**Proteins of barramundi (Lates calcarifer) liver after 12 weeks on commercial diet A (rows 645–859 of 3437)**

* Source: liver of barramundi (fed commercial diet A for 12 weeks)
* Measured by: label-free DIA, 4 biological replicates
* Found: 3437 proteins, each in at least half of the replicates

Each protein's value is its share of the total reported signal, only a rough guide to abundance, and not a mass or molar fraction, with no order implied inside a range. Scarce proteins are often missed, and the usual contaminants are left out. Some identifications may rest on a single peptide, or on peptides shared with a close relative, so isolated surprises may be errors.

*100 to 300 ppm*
trypsin (EC 3.4.21.4) (A0A4W6BNW0); Ig-like domain-containing protein (A0A4W6BPI1); Immunoglobulin subtype domain-containing protein (A0A4W6BZ05); Protein AMBP (A0A4W6BZA4); Uncharacterized protein (A0A4W6C2Q1); ATP synthase F(0) complex subunit e, mitochondrial (A0A4W6C4L3); Amine oxidase domain-containing protein (A0A4W6C7P6); Hydroxysteroid (17-beta) dehydrogenase 14 (A0A4W6C803); Hydroxysteroid (17-beta) dehydrogenase 4 (A0A4W6CAT8); B30.2/SPRY domain-containing protein (A0A4W6CC07); Phosphoglycerate mutase (EC 5.4.2.11) (EC 5.4.2.4) (A0A4W6CE76); Ig-like domain-containing protein (A0A4W6CFB0); Histone H1 (A0A4W6D213); Nucleolin (A0A4W6D7I5); Cytochrome P450, family 2, subfamily X, polypeptide 9 (A0A4W6DDV5); AHNAK nucleoprotein (A0A4W6DJ53); small monomeric GTPase (EC 3.6.5.2) (A0A4W6DMT0); NACHT domain-containing protein (A0A4W6DNT9); Histone H2B (A0A4W6DUE3); Tubulin alpha chain (A0A4W6DWC0); Uncharacterized protein (A0A4W6DY83); Ig-like domain-containing protein (A0A4W6EPC0); Annexin (A0A4W6EVE0); C-type lectin domain-containing protein (A0A4W6F035); Acylamino-acid-releasing enzyme (EC 3.4.19.1) (Acyl-peptide hydrolase) (Acylaminoacyl-peptidase) (A0A4W6F0C2).
Apolipoprotein M (A0A4W6F648); LRRCT domain-containing protein (A0A4W6F6G0); TAF15 RNA polymerase II, TATA box binding protein (TBP)-associated factor (A0A4W6FBV8); S100 calcium binding protein U (A0A4W6FC31); PPC domain-containing protein (A0A4W6FSY1); Protein S100 (S100 calcium-binding protein) (A0A4W6FTG5); Alpha-aminoadipic semialdehyde synthase, mitochondrial (EC 1.5.1.8) (EC 1.5.1.9) (LKR/SDH) (AASS); Short-chain specific acyl-CoA dehydrogenase, mitochondrial (EC 1.3.8.1) (Butyryl-CoA dehydrogenase) (ACADS); 2-amino-3-carboxymuconate-6-semialdehyde decarboxylase (EC 4.1.1.45) (Picolinate carboxylase) (ACMSD); Acyl-coenzyme A oxidase (ACOX3); Long-chain-fatty-acid--CoA ligase (EC 6.2.1.3) (ACSL1); Actin-related protein 3 (actr3); Delta-aminolevulinic acid dehydratase (EC 4.2.1.24) (ALAD); Dolichyl-phosphate beta-glucosyltransferase (EC 2.4.1.117) (Asparagine-linked glycosylation protein 5 homolog) (ALG5); Annexin (anxa13); Annexin (anxa13l); Adipocyte plasma membrane-associated protein (APMAP); Arginase (EC 3.5.3.1) (ARG1); Actin-related protein 2/3 complex subunit 4 (ARPC4); ATP synthase F1 subunit epsilon (ATP synthase subunit epsilon, mitochondrial) (atp5f1e); ATP synthase subunit b (ATP5PB); 2-oxoisovalerate dehydrogenase subunit alpha (EC 1.2.4.4) (Branched-chain alpha-keto acid dehydrogenase E1 component alpha chain) (BCKDHA); Beta-2-microglobulin (beta2M); Biotinidase (EC 3.5.1.12) (BTD); Complement component 1 Q subcomponent-binding protein, mitochondrial (C1QBP).
Complement C8 alpha chain (Complement component C8 alpha chain) (C8A); Calnexin (CANX); Caveolae-associated protein 1b (CAVIN1); T-complex protein 1 subunit delta (CCT4); T-complex protein 1 subunit theta (CCT-theta) (CCT8); Carboxylic ester hydrolase (EC 3.1.1.-) (CEL); Ethanolamine kinase (EC 2.7.1.32) (EC 2.7.1.82) (CHKB); CDGSH iron-sulfur domain-containing protein 1 (Zgc:110843) (CISD1); Creatine kinase U-type, mitochondrial (EC 2.7.3.2) (Acidic-type mitochondrial creatine kinase) (Ubiquitous mitochondrial creatine kinase) (CKMT1A); Chloride intracellular channel protein (CLIC5); Carboxymethylenebutenolidase homolog (CMBL); 2',3'-cyclic-nucleotide 3'-phosphodiesterase (EC 3.1.4.37) (cnp); Coatomer subunit beta' (COPB2); Coatomer subunit gamma (COPG2); Cytochrome c oxidase subunit 7A2, mitochondrial (Cytochrome c oxidase subunit VIIa-liver/heart) (COX7A2); Carboxypeptidase A2 (Carboxypeptidase A4) (CPA2); Oxygen-dependent coproporphyrinogen-III oxidase, mitochondrial (EC 1.3.3.3) (CPOX); Exportin-2 (Cellular apoptosis susceptibility protein) (Chromosome segregation 1-like protein) (Importin-alpha re-exporter) (CSE1L); Di-N-acetylchitobiase (CTBS); Catenin (cadherin-associated protein), delta 1 (Catenin delta-1 isoform X6) (CTNND1); Dipeptidyl peptidase 1 (EC 3.4.14.1) (Cathepsin C) (Cathepsin J) (Dipeptidyl peptidase I) (Dipeptidyl transferase) (CTSC); Dihydrolipoamide acetyltransferase component of pyruvate dehydrogenase complex (EC 2.3.1.-) (DBT); RNA helicase (EC 3.6.4.13) (DDX39A); 7-dehydrocholesterol reductase (7-DHC) (EC 1.3.1.21) (Sterol Delta(7)-reductase) (DHCR7); RNA helicase (EC 3.6.4.13) (DHX58).
Dihydrolipoyl dehydrogenase (EC 1.8.1.4) (DLD); Dihydrolipoyllysine-residue succinyltransferase component of 2-oxoglutarate dehydrogenase complex, mitochondrial (DLST); Aspartyl aminopeptidase (EC 3.4.11.21) (DNPEP); Dipeptidyl peptidase 3 (EC 3.4.14.4) (Dipeptidyl aminopeptidase III) (Dipeptidyl peptidase III) (DPP3); Dihydropyrimidine dehydrogenase (DPYD); 3-beta-hydroxysteroid-Delta(8), Delta(7)-isomerase (EBP cholestenol delta-isomerase) (EBP); Eukaryotic translation initiation factor 3 subunit F (eIF3f) (Eukaryotic translation initiation factor 3 subunit 5) (EIF3F); Eukaryotic translation initiation factor 3 subunit K (eIF3k) (Eukaryotic translation initiation factor 3 subunit 12) (eIF-3 p25) (EIF3K); Eukaryotic translation initiation factor 3 subunit L (EIF3L); Elastase 3 like (ela3l); Engulfment and cell motility 1 (ELMO1); Epoxide hydrolase (EC 3.3.2.9) (ephx5); ERO1-like protein beta isoform X2 (Endoplasmic reticulum oxidoreductase 1 beta) (ERO1B); Persulfide dioxygenase ETHE1, mitochondrial (EC 1.13.11.18) (Sulfur dioxygenase ETHE1) (ETHE1); Ezrin a (EZR); Farnesyl pyrophosphate synthase (FDPS); peptidylprolyl isomerase (EC 5.2.1.8) (FKBP2); Flotillin (FLOT2); Guanidinoacetate N-methyltransferase (GAMT); Grancalcin (GCA); Glutaredoxin 3 (GLRX3); Hydroxyacyl-coenzyme A dehydrogenase, mitochondrial (HADH); Hydroxyacylglutathione hydrolase, mitochondrial (EC 3.1.2.6) (Glyoxalase II) (HAGH); Histidine ammonia-lyase (EC 4.3.1.3) (HAL); HDGF like 3 (HDGFL3).
Hexokinase-2 (EC 2.7.1.1) (Hexokinase type II) (hk2); Hydroxypyruvate isomerase (HYI); Isoleucine--tRNA ligase, cytoplasmic (EC 6.1.1.5) (Isoleucyl-tRNA synthetase) (IARS1); Inositol-1-monophosphatase (EC 3.1.3.25) (IMPA1); Lysine--tRNA ligase (EC 6.1.1.6) (Lysyl-tRNA synthetase) (KARS1); Ketohexokinase (EC 2.7.1.3) (Hepatic fructokinase) (KHK); Kynurenine 3-monooxygenase (EC 1.14.13.9) (Kynurenine 3-hydroxylase) (KMO); Importin subunit beta-1 (Karyopherin (importin) beta 1) (KPNB1); Leucine--tRNA ligase, cytoplasmic (EC 6.1.1.4) (Leucyl-tRNA synthetase) (LARS1); Lymphocyte cytosolic protein 1 (L-plastin) (LCP1); Lamin A (LMNA); Glycerol-3-phosphate dehydrogenase (LOC108873096); Obg-like ATPase 1 (LOC108874859); Serine/threonine-protein phosphatase (EC 3.1.3.16) (LOC108875225); Proliferation-associated 2G4, b (Proliferation-associated protein 2G4) (LOC108876550); Cytochrome c oxidase subunit 5A, mitochondrial (Cytochrome c oxidase polypeptide Va) (LOC108876744); Flavin-containing monooxygenase (EC 1.-.-.-) (LOC108879031); Cytochrome P450 2J4 (LOC108879067); Parvalbumin (LOC108880019); AIG1-type G domain-containing protein (LOC108882392); Intermediate filament protein ON3 (Keratin 5) (LOC108882674); Aldo-keto reductase family 1 member D1 (LOC108883064); Coagulation factor XIII B chain isoform X1 (LOC108883778); peptidylprolyl isomerase (EC 5.2.1.8) (LOC108884139); Sulfotransferase (EC 2.8.2.-) (LOC108884614).
Tolloid-like protein 2 (LOC108884765); Inter-alpha-trypsin inhibitor heavy chain 3b, tandem duplicate 1 (Inter-alpha-trypsin inhibitor heavy chain H3 isoform X1) (LOC108886538); NAD(P) transhydrogenase, mitochondrial (EC 7.1.1.1) (Nicotinamide nucleotide transhydrogenase) (LOC108887893); Ig-like domain-containing protein (LOC108888429); FERM domain-containing protein (LOC108892900); Cytochrome b-c1 complex subunit 2, mitochondrial (Ubiquinol-cytochrome c reductase core protein 2a) (LOC108894940); Glutathione S-transferase omega (LOC108897288); Elongation factor 1-alpha (LOC108898928); Galectin (LOC108902884); LDL receptor related protein 1 (LRP1); Terpene cyclase/mutase family member (EC 5.4.99.-) (LSS); Methyltransferase like 27 (Methyltransferase-like protein 27 isoform X2) (mettl27); 39S ribosomal protein S30, mitochondrial (Mitochondrial ribosomal protein S30) (MRPS30); S-methyl-5'-thioadenosine phosphorylase (EC 2.4.2.28) (5'-methylthioadenosine phosphorylase) (MTA phosphorylase) (MTAP) (MTAPase) (MTAP); Mitochondrial amidoxime reducing component 2 (Mitochondrial amidoxime-reducing component 1 isoform X1) (MTARC2); Diphosphomevalonate decarboxylase (EC 4.1.1.33) (MVD); Myosin heavy chain 10 (MYH10); Myosin-9 (Myosin heavy chain 9) (Myosin heavy chain, non-muscle IIa) (Non-muscle myosin heavy chain IIa) (MYH9); Unconventional myosin-Ib (Myosin I alpha) (MYO1B); Nicotinamide phosphoribosyltransferase (NAmPRTase) (EC 2.4.2.12) (NAMPT); N-acetylneuraminate-9-phosphate synthase (EC 2.5.1.57) (Sialic acid synthase) (NANS); Asparagine--tRNA ligase, cytoplasmic (EC 6.1.1.22) (Asparaginyl-tRNA synthetase) (NARS1); NADH dehydrogenase [ubiquinone] 1 alpha subcomplex subunit 10, mitochondrial (NDUFA10); Aminopeptidase like 1 (Probable aminopeptidase NPEPL1) (NPEPL1); Aminopeptidase (EC 3.4.11.-) (NPEPPS).
Nucleobindin 2b (Nucleobindin-2) (NUCB2); 2-oxoglutarate dehydrogenase complex component E1 (OGDH); Poly [ADP-ribose] polymerase (PARP1); Poly(RC)-binding protein 2 isoform X1 (Poly(rC) binding protein 2) (PCBP2); Protein disulfide-isomerase A5 (EC 5.3.4.1) (PDIA5); ATP-dependent 6-phosphofructokinase (ATP-PFK) (Phosphofructokinase) (EC 2.7.1.11) (Phosphohexokinase) (PFKL); Profilin (pfn1); Membrane-associated progesterone receptor component 1 (PGRMC1); Prohibitin (PHB1); Presequence protease, mitochondrial (Pitrilysin metalloproteinase 1) (PITRM1); Plectin b (plecb); Phosphomannomutase (EC 5.4.2.8) (PMM2); Proteasome maturation protein (POMP); Serine protease 59, putative (Thymus-specific serine protease) (prss59); Proteasome subunit alpha type (PSMA3); Proteasome subunit beta (PSMB3); Proteasome subunit beta (PSMB4); 26S proteasome regulatory subunit 8 (26S proteasome AAA-ATPase subunit RPT6) (Proteasome 26S subunit ATPase 5) (PSMC5); 26S proteasome non-ATPase regulatory subunit 3 (26S proteasome regulatory subunit RPN3) (26S proteasome regulatory subunit S3) (Proteasome subunit p58) (PSMD3); Proteasome activator complex subunit 1 (Proteasome activator 28 subunit alpha) (PSME1); Proteasome activator complex subunit 2 (Proteasome activator 28 subunit beta) (PSME2); small monomeric GTPase (EC 3.6.5.2) (RAB5C); Rho-related GTP-binding protein RhoG (RAC1); All-trans-retinol 13,14-reductase (EC 1.3.99.23) (RETSAT); Ribosomal protein L15 (RPL15).
60S ribosomal protein L32 (RPL32); 60S ribosomal protein L36 (RPL36); Zgc:171772 (rpl37a); Ribosomal protein S10 (RPS10); Phosphatidylinositol-3-phosphatase SAC1-B isoform X1 (SAC1 like phosphatidylinositide phosphatase b) (SACM1L); stearoyl-CoA 9-desaturase (EC 1.14.19.1) (scdb); SEC22 homolog B, vesicle trafficking protein b (Vesicle-trafficking protein SEC22b-B) (SEC22B); SEC23-interacting protein (SEC23IP); Antithrombin-III (Serpin C1) (serpinc1); SH3 domain-binding glutamic acid-rich-like protein 3 (SH3BGRL3); 14 kDa phosphohistidine phosphatase (EC 3.9.1.3) (Phosphohistidine phosphatase 1) (Protein histidine phosphatase) (si:dkey-51e6.1); Mitochondrial 2-oxodicarboxylate carrier (Solute carrier family 25 member 21) (SLC25A21); Organic solute transporter subunit alpha (Solute carrier family 51 member A) (slc51a); Sorting nexin-1 (SNX1); Signal peptidase complex subunit 3 (SPCS3); Spermidine synthase (EC 2.5.1.16) (Putrescine aminopropyltransferase) (SRM); Signal transducer and activator of transcription (STAT1); non-specific serine/threonine protein kinase (EC 2.7.11.1) (STK38); Dolichyl-diphosphooligosaccharide--protein glycosyltransferase subunit STT3B (EC 2.4.99.18) (STT3B); Heterogeneous nuclear ribonucleoprotein Q isoform X1 (Synaptotagmin binding, cytoplasmic RNA interacting protein, like) (SYNCRIP); Synaptojanin-2-binding protein (Mitochondrial outer membrane protein 25) (synj2bp); Transgelin (TAGLN); threonine--tRNA ligase (EC 6.1.1.3) (Threonyl-tRNA synthetase) (TARS1); T-complex protein 1 subunit alpha (CCT-alpha) (TCP1); Talin 1 (TLN1).
Transmembrane emp24 domain-containing protein 10 (Transmembrane p24 trafficking protein 10) (TMED10); Transmembrane emp24 domain-containing protein 2 isoform X2 (Transmembrane p24 trafficking protein 2) (TMED2); Thiol methyltransferase 1A (TMT1A); Elongation factor Tu, mitochondrial (TUFM); Thioredoxin domain-containing protein 5 (EC 5.3.4.1) (Endoplasmic reticulum resident protein 46) (Thioredoxin-like protein p46) (TXNDC5); Thioredoxin-like 1 (TXNL1); Ubiquitin-conjugating enzyme E2 variant 2 (UBE2V2); Ubiquitin carboxyl-terminal hydrolase (EC 3.4.19.12) (UCHL3); Aspartate beta-hydroxylase (Aspartyl/asparaginyl beta-hydroxylase isoform X1) (unm_hu7910); Mitochondrial-processing peptidase subunit beta (EC 3.4.24.64) (Beta-MPP) (UQCRC1); Non-selective voltage-gated ion channel VDAC2 (VDAC2); Vacuolar protein sorting-associated protein 29 (Vesicle protein sorting 29) (VPS29); WD repeat domain 43 (WDR43); D-serine dehydratase (EC 4.3.1.18) (D-serine deaminase) (zgc:162816); Glutamine amidotransferase-like class 1 domain-containing protein 3, mitochondrial (Zgc:162944) (zgc:162944).